## Tmem41a (Transmembrane protein 41A), Mus musculus [Q9D8U2]

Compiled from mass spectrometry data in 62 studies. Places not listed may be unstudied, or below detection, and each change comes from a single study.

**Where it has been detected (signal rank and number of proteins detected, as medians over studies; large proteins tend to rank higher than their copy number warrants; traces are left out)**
liver-recruited macrophages	rank 1900 of 4600 (1 study)
visceral adipose tissue	rank 2900 of 8700 (1 study)
subcutaneous adipose tissue	rank 2900 of 8700 (1 study)
Neuro-2a cells	rank 3000 of 7200 (2 studies, 2100 to 3800)
small intestine epithelium	rank 2500 of 4200 (2 studies, 2300 to 2800)
cardiomyocytes	rank 2900 of 5500 (1 study)
N9 microglia	rank 3400 of 6300 (1 study)
alveolar macrophages	rank 2700 of 4000 (1 study)
jejunum	rank 3800 of 7600 (2 studies, 2100 to 5400)
intestine	rank 3900 of 7800 (2 studies, 3800 to 4100)
colon epithelial cells	rank 3300 of 4700 (1 study)
immortalized bone marrow-derived macrophages	rank 3800 of 6300 (1 study)
intestinal epithelial cells	rank 4100 of 7300 (1 study)
striatum	rank 4400 of 8300 (2 studies, 2800 to 6000)
pancreas	rank 4300 of 7400 (2 studies, 3600 to 4900)
pancreatic cancer organoids	rank 3600 of 5100 (1 study)
dorsal root ganglion	rank 4700 of 8800 (2 studies, 4400 to 5100)
IMG microglial cells	rank 4300 of 7300 (1 study)
brain	rank 3900 of 6000 (4 studies, 3000 to 5200)
BV-2 cells	rank 4000 of 6200 (3 studies, 3200 to 4000)
NSC-34 cells	rank 4000 of 6300 (1 study)
lung	rank 4300 of 7000 (5 studies, 3100 to 5000)
kidney glomerulus	rank 5000 of 8800 (1 study)
heart	rank 4200 of 6300 (2 studies, 3600 to 4900)
hepatocytes	rank 4500 of 7100 (2 studies, 3900 to 5200)
kidney	rank 5100 of 9000 (2 studies, 3900 to 6300)
fibroblasts	rank 4900 of 7900 (1 study)
peritoneal macrophages	rank 4500 of 6800 (1 study)
liver	rank 4600 of 7200 (8 studies, middle half 4200 to 5700)
primary neurons	rank 5300 of 9200 (1 study)
microglia	rank 4800 of 7400 (3 studies, 4600 to 5100)
testis	rank 5200 of 8600 (3 studies, 4500 to 5900)
cultured microglia	rank 4800 of 7000 (1 study)
embryonic fibroblasts	rank 5600 of 8800 (1 study)
colon	rank 5700 of 8800 (3 studies, 3100 to 6600)

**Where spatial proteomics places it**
endoplasmic reticulum and golgi apparatus	E14TG2a cells

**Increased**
CD3/CD28 activation for 24 h vs non-stimulated, empty vector, in primary CD4+ T cells from mice transduced with an empty vector: 1.6x (n=4)
CD3/CD28 activation for 48 h vs non-stimulated, empty vector, in primary CD4+ T cells from mice transduced with an empty vector: 2.2x (n=4)
CDAHFD vs regular chow, in liver of mice: 1.8x (n=6)
hepatocyte-specific Atg7 knockout vs control, in cytoplasmic fraction of livers from 3-month-old C57BL/6 mice: 10x
hepatocyte Atg7 knockout with p62 S351A vs control, in cytoplasmic fraction of livers from 3-month-old C57BL/6 mice: 5.7x
hepatocyte Atg7 knockout with p62 T352A vs control, in cytoplasmic fraction of livers from 3-month-old C57BL/6 mice: 3.3x

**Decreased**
wild-type C. rodentium-attached cells (6 dpi) vs uninfected, in EpCAM+ colonic epithelial cells sorted from distal colon of C57BL/6 mice: 1.5x (n=3)
CRM12 C. rodentium-attached cells (6 dpi) vs uninfected, in EpCAM+ colonic epithelial cells sorted from distal colon of C57BL/6 mice: 1.4x (n=3)
p62 T352A knock-in vs p62 wild type, both with hepatocyte Atg7 knockout, in cytoplasmic fraction of livers from 3-month-old C57BL/6 mice: 3.1x
Neisseria OMVs (50 µg/mL, 24 h) vs PBS, in mouse macrophages in culture: 1.8x (n=3)
postnatal day 5 vs day 2, in oocytes isolated from mouse ovaries: 5.1x (n=6)

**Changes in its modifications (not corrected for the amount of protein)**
S250 phosphorylation (Q9D8U2): human ULK1 re-expression vs vector control, both starved in HBSS, in ULK1/ULK2 double knockout mouse embryonic fibroblasts: 11x higher (n=5)